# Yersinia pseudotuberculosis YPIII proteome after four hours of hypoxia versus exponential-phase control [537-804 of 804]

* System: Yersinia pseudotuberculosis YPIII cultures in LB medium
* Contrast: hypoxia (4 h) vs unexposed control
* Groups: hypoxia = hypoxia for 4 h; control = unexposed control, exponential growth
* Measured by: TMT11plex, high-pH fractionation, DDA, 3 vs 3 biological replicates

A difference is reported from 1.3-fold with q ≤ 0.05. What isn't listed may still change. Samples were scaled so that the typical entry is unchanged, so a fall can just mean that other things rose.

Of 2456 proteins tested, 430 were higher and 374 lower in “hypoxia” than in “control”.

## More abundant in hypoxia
YPK_4030: 1.5x; Catabolite activator protein (YPK_0248): 1.5x; GTP cyclohydrolase 1 type 2 homolog (YPK_1165): 1.5x; Transaldolase (tal): 1.5x; DUF306 domain-containing protein (YPK_1917): 1.5x; Malate dehydrogenase (mdh): 1.5x; Ribosomal RNA large subunit methyltransferase H (rlmH): 1.5x; Extracellular solute-binding protein family 5 (YPK_3686): 1.5x; Methylglyoxal synthase (mgsA): 1.5x; Short-chain dehydrogenase/reductase SDR (YPK_3270): 1.5x; Fumarate hydratase class I (YPK_3404): 1.5x; CRISPR-associated protein, Csy1 family (YPK_1646): 1.5x; ABC transporter related (YPK_0967): 1.5x; Aldehyde-alcohol dehydrogenase (YPK_2072): 1.5x; Fructose-1,6-bisphosphatase class 1 (fbp): 1.5x; Beta-lactamase domain protein (YPK_1020): 1.5x; Transcriptional regulator, LacI family (YPK_0976): 1.5x.
Semialdehyde dehydrogenase NAD-binding domain-containing protein (YPK_3703): 1.5x; Molybdopterin adenylyltransferase (YPK_3598): 1.5x; Cytochrome c-type biogenesis protein (YPK_1503): 1.5x; Cyclic-AMP phosphodiesterase (YPK_1164): 1.5x; Protease 3 (YPK_1042): 1.5x; D-xylose-binding periplasmic protein (YPK_0057): 1.5x; Transcriptional regulator, LacI family (YPK_0240): 1.5x; Arsenate reductase (YPK_1355): 1.5x; Carboxymethylenebutenolidase (YPK_3951): 1.5x; thioredoxin-dependent peroxiredoxin (YPK_1360): 1.5x; Acetylglutamate kinase (argB): 1.5x; Signal transduction histidine-protein kinase/phosphatase MprB (YPK_1328): 1.5x; Protein tas (YPK_1031): 1.5x; Hypothetical membrane protein (YPK_2627): 1.5x; Threonine aldolase (YPK_2705): 1.5x; Glycosyl transferase family 9 (YPK_0262): 1.5x; Mutator family transposase (YPK_0427): 1.4x.
Sugar isomerase, AgaS family (YPK_0993): 1.4x; Glyoxalase (YPK_0534): 1.4x; Mannitol dehydrogenase domain (YPK_1922): 1.4x; 2-dehydro-3-deoxy-phosphogluconate aldolase (YPK_2132): 1.4x; Glutamate synthase [NADPH] large chain (YPK_0530): 1.4x; Extracellular solute-binding protein family 1 (YPK_1634): 1.4x; Cyclopropane-fatty-acyl-phospholipid synthase (YPK_1858): 1.4x; Subtilase cytotoxin subunit B (YPK_3837): 1.4x; Xylose isomerase domain protein TIM barrel (YPK_3040): 1.4x; Transketolase (YPK_0850): 1.4x; NAD-dependent epimerase/dehydratase (YPK_2706): 1.4x; Transcriptional regulator, TetR family (YPK_4006): 1.4x; Glucose-1-phosphate adenylyltransferase (glgC): 1.4x; YPK_0229: 1.4x; asparagine synthase (glutamine-hydrolyzing) (YPK_3001): 1.4x; Deoxyribose-phosphate aldolase (deoC): 1.4x; Peptidase B (pepB): 1.4x.
o-succinylbenzoate synthase (menC): 1.4x; Deoxyribose-phosphate aldolase (YPK_0418): 1.4x; Inner membrane protein YbhL (YPK_2918): 1.4x; Aerobic respiration control sensor protein (YPK_0533): 1.4x; YPK_1846: 1.4x; Pyruvate formate-lyase-activating enzyme (YPK_2679): 1.4x; Major facilitator superfamily MFS_1 (YPK_2253): 1.4x; Alpha-2-macroglobulin domain protein (YPK_3053): 1.4x; Uncharacterized protein (YPK_2198): 1.4x; Putative lipoprotein (YPK_2264): 1.4x; Putative phosphoenolpyruvate synthase regulatory protein (YPK_1842): 1.4x; Glucose-1-phosphate thymidylyltransferase (YPK_4028): 1.4x; CRISPR-associated protein, Csy2 family (YPK_1647): 1.4x; DSBA-like thioredoxin domain-containing protein (YPK_1019): 1.4x; Patatin (YPK_3630): 1.4x; HTH-type transcriptional regulator MalT (malT): 1.4x; Ascorbate-specific PTS system EIIC component (YPK_1546): 1.4x.
DUF7916 domain-containing protein (YPK_1990): 1.4x; UPF0227 protein YPK_1701 (YPK_1701): 1.4x; (4S)-4-hydroxy-5-phosphonooxypentane-2,3-dione isomerase (lsrG): 1.4x; Efflux transporter, RND family, MFP subunit (YPK_3643): 1.4x; Sulfatase (YPK_0984): 1.4x; Aspartate carbamoyltransferase regulatory chain (pyrI): 1.4x; Transcriptional regulator, TetR family (YPK_3832): 1.4x; Putative transcriptional regulator (YPK_4173): 1.4x; UPF0261 protein YPK_4005 (YPK_4005): 1.4x; YPK_1829: 1.4x; Arc-like DNA binding domain-containing protein (YPK_2025): 1.4x; Phosphoadenosine 5'-phosphosulfate reductase (cysH): 1.4x; Oxidoreductase domain protein (YPK_0414): 1.4x; YPK_4209: 1.4x; Fimbrial biogenesis outer membrane usher protein (YPK_0052): 1.4x; UPF0231 protein YPK_3486 (YPK_3486): 1.4x; Phosphoenolpyruvate carboxylase (ppc): 1.4x.
Shikimate dehydrogenase substrate binding domain protein (YPK_1695): 1.4x; mannose-6-phosphate isomerase (YPK_1986): 1.4x; Transcriptional regulator, LacI family (YPK_2491): 1.4x; Xaa-Pro aminopeptidase (YPK_0863): 1.4x; Multicopper oxidase CueO (YPK_3480): 1.4x; Porin Gram-negative type (YPK_2839): 1.4x; Transcriptional regulator, XRE family (YPK_2310): 1.4x; Two component transcriptional regulator, winged helix family (YPK_1414): 1.4x; Transcriptional regulator, LacI family (YPK_4101): 1.4x; Histidine acid phosphatase (YPK_1730): 1.4x; Xaa-Pro dipeptidase (pepQ): 1.4x; Acylphosphatase (YPK_2619): 1.4x; Bifunctional chorismate mutase/prephenate dehydratase (YPK_3355): 1.4x; DinI family protein (YPK_3109): 1.4x; DUF3757 domain-containing protein (YPK_3780): 1.4x; cysteine-S-conjugate beta-lyase (YPK_1968): 1.4x; Chaperone protein Skp (YPK_1075): 1.4x.
Uncharacterized protein (YPK_2308): 1.4x; Acriflavin resistance protein (YPK_3642): 1.4x; Esterase FrsA (frsA): 1.4x; GTP-binding protein YdgA (YPK_1987): 1.4x; Integral membrane protein, YccS/YhfK family (YPK_0247): 1.4x; Inner membrane protein (YPK_2150): 1.4x; Toluene tolerance family protein (YPK_0515): 1.4x; Enolase (eno): 1.4x; PIBX030: 1.4x; 5-formyltetrahydrofolate cyclo-ligase (YPK_0860): 1.4x; T-protein (YPK_3356): 1.4x; YPK_1356: 1.4x; YhcH/YjgK/YiaL family protein (YPK_3685): 1.4x; beta-glucosidase (YPK_0593): 1.4x; histidine kinase (YPK_1257): 1.3x; Bifunctional protein Aas (aas): 1.3x; UPF0194 membrane protein YPK_2900 (YPK_2900): 1.3x.
L-arabinose-binding periplasmic protein (YPK_1999): 1.3x; HAD-superfamily hydrolase, subfamily IA, variant 3 (YPK_4187): 1.3x; PIBX064: 1.3x; Transcriptional regulator, CdaR (YPK_0113): 1.3x; ABC transporter related (YPK_2901): 1.3x; YPK_0508: 1.3x; Two component heavy metal response transcriptional regulator, winged helix family (YPK_2192): 1.3x; 17 kDa surface antigen (YPK_0445): 1.3x; D-amino acid dehydrogenase (dadA): 1.3x; Aspartate carbamoyltransferase catalytic subunit (pyrB): 1.3x; YPK_1984: 1.3x; Septum site-determining protein MinD (YPK_2122): 1.3x; Invasin (YPK_2429): 1.3x; Pole-localizer protein TmaR (tmaR): 1.3x; Argininosuccinate lyase (argH): 1.3x; TIR domain-containing protein (YPK_3142): 1.3x; [Ribosomal protein uS5]-alanine N-acetyltransferase (YPK_2161): 1.3x.
Probable lipid kinase YegS-like (YPK_1324): 1.3x; Oligogalacturonate-specific porin (YPK_1797): 1.3x; Glucose-6-phosphate isomerase (pgi): 1.3x; YPK_0417: 1.3x; HTH-type transcriptional regulatory protein TyrR (YPK_1902): 1.3x; Thioredoxin peroxidase (YPK_3267): 1.3x; 17 kDa surface antigen (YPK_1877): 1.3x; YPK_3804: 1.3x; Type VI secretion system effector, Hcp1 family (YPK_0385): 1.3x; Alpha-glucosidase (YPK_0977): 1.3x; DNA mismatch repair protein MutL (mutL): 1.3x; YPK_2922: 1.3x; NADPH:quinone reductase (YPK_3856): 1.3x; YPK_0851: 1.3x; Protein FdhE homolog (fdhE): 1.3x; Argininosuccinate synthase (argG): 1.3x; RpoE-regulated lipoprotein (YPK_1398): 1.3x.
HTH-type transcriptional regulator HexR (YPK_2135): 1.3x; Aminotransferase (YPK_2650): 1.3x; diguanylate cyclase (YPK_3638): 1.3x; Sulfur carrier protein FdhD (fdhD): 1.3x; ATP-dependent 6-phosphofructokinase (pfkA): 1.3x; Glutathione S-transferase domain (YPK_0437): 1.3x; GTP pyrophosphokinase (YPK_3449): 1.3x; 6-phosphogluconolactonase (pgl): 1.3x; Pyrimidine/purine nucleotide 5'-monophosphate nucleosidase (YPK_1056): 1.3x.

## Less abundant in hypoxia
Ribosome maturation factor RimM (rimM): 1.4x; Pseudouridine synthase (YPK_1722): 1.4x; YPK_3858: 1.4x; peptidylprolyl isomerase (YPK_4040): 1.4x; ErfK/YbiS/YcfS/YnhG family protein (YPK_1853): 1.4x; Integral membrane protein TerC (YPK_3874): 1.4x; Transcriptional regulator, AraC family (YPK_0669): 1.4x; Uncharacterized protein (YPK_3481): 1.4x; Type VI secretion protein, EvpB/VC_A0108 family (YPK_1480): 1.4x; YPK_0558: 1.4x; Quaternary amine transport ATP-binding protein (YPK_1115): 1.4x; PIBX039: 1.4x; YPK_0334: 1.4x; Ribosomal RNA small subunit methyltransferase J (rsmJ): 1.4x; Integral membrane protein TerC (YPK_2463): 1.4x.
4-diphosphocytidyl-2-C-methyl-D-erythritol kinase (ispE): 1.4x; RNA polymerase-associated protein RapA (rapA): 1.4x; Binding-protein-dependent transport systems inner membrane component (YPK_1376): 1.4x; ATP/GTP-binding protein (YPK_3882): 1.4x; YPK_3155: 1.4x; YPK_0333: 1.4x; Co-chaperonin GroES (groES): 1.4x; Protein YeaC (YPK_2094): 1.4x; UPF0250 protein YPK_3025 (YPK_3025): 1.4x; Periplasmic solute binding protein (YPK_1815): 1.4x; ABC transporter related (YPK_3893): 1.4x; ATP-dependent protease ATPase subunit HslU (hslU): 1.4x; GTPase Der (der): 1.4x; Superoxide dismutase [Cu-Zn] (YPK_3445): 1.4x; peptidase Do (YPK_3452): 1.4x.
Peptide deformylase (def): 1.4x; Cysteine desulfuration protein SufE (sufE): 1.4x; tRNA uridine 5-carboxymethylaminomethyl modification enzyme MnmG (mnmG): 1.4x; YPK_0465: 1.4x; YPK_1276: 1.4x; Multidrug transporter MdfA (YPK_0048): 1.4x; YPK_3019: 1.3x; Polyamine aminopropyltransferase (speE): 1.3x; Heat shock protein DnaJ domain protein (YPK_0440): 1.3x; Oligopeptide/dipeptide ABC transporter, ATPase subunit (YPK_2066): 1.3x; FeS assembly protein SufD (YPK_1850): 1.3x; Uncharacterized protein (YPK_0699): 1.3x; YPK_2431: 1.3x; Phosphoribosylformylglycinamidine cyclo-ligase (purM): 1.3x; YPK_0278: 1.3x.
YPK_0821: 1.3x; ABC transporter related (YPK_3462): 1.3x; PIBX007: 1.3x; Protein IscX (YPK_1282): 1.3x; Cold-shock DNA-binding domain protein (YPK_3032): 1.3x; PIBX087: 1.3x; FAD-dependent pyridine nucleotide-disulphide oxidoreductase (YPK_1702): 1.3x; Amino acid permease-associated region (YPK_2477): 1.3x; YPK_2640: 1.3x; Integrase family protein (YPK_0614): 1.3x; Long-chain-fatty-acid--CoA ligase (YPK_2125): 1.3x; GAF domain-containing protein (YPK_1781): 1.3x; YPK_3261: 1.3x; Outer membrane autotransporter barrel domain protein (YPK_3064): 1.3x; PIBX091: 1.3x.
DNA repair protein RecN (YPK_2976): 1.3x; Curli production assembly/transport component CsgG (YPK_1449): 1.3x; YPK_2010: 1.3x; YPK_2915: 1.3x; DinI family protein (YPK_2830): 1.3x; Transcription antitermination protein NusB (nusB): 1.3x; S-adenosylmethionine:tRNA ribosyltransferase-isomerase (queA): 1.3x; Omega-amidase YafV (YPK_3323): 1.3x; Pseudouridine synthase (YPK_2793): 1.3x; YPK_2187: 1.3x; YPK_0115: 1.3x; 3-hydroxyacyl-[acyl-carrier-protein] dehydratase FabZ (fabZ): 1.3x; serine-type D-Ala-D-Ala carboxypeptidase (YPK_3024): 1.3x; Imidazolonepropionase (hutI): 1.3x; Ribonucleoside-diphosphate reductase subunit beta (YPK_1116): 1.3x.
Glutathionylspermidine synthase (YPK_0651): 1.3x; YPK_4073: 1.3x; Urocanate hydratase (hutU): 1.3x; Acyl-[acyl-carrier-protein]--UDP-N-acetylglucosamine O-acyltransferase (lpxA): 1.3x; YPK_3234: 1.3x; Phenylalanine--tRNA ligase alpha subunit (pheS): 1.3x; Peptidase M23B (YPK_2139): 1.3x; Bifunctional purine biosynthesis protein PurH (purH): 1.3x; N-succinylarginine dihydrolase (astB): 1.3x; Cytochrome bo(3) ubiquinol oxidase subunit 3 (YPK_3243): 1.3x; Sodium/proline symporter (YPK_2367): 1.3x; ABC transporter related (YPK_2487): 1.3x; YPK_0332: 1.3x; Ribosomal RNA large subunit methyltransferase K/L (rlmL): 1.3x; Glycine--tRNA ligase alpha subunit (glyQ): 1.3x.
Amino acid permease-associated region (YPK_2752): 1.3x; YPK_2898: 1.3x; YPK_0923: 1.3x; 5-oxoprolinase subunit A (pxpA): 1.3x; YPK_1024: 1.3x; Molybdopterin-guanine dinucleotide biosynthesis protein B (YPK_4200): 1.3x; YPK_1179: 1.3x; Phosphatidylserine decarboxylase proenzyme (psd): 1.3x; Adenylosuccinate synthetase (purA): 1.3x; Cationic amino acid ABC transporter, periplasmic binding protein (YPK_1600): 1.3x; DNA-directed RNA polymerase subunit beta (rpoB): 1.3x; Xanthine-guanine phosphoribosyltransferase (gpt): 1.3x; Flagellum-specific ATP synthase (YPK_2394): 1.3x; Autoinducer 2-binding protein LsrB (lsrB): 1.3x; Penicillin-binding protein 1A (YPK_0219): 1.3x.
Sulfur carrier protein TusA (tusA): 1.3x.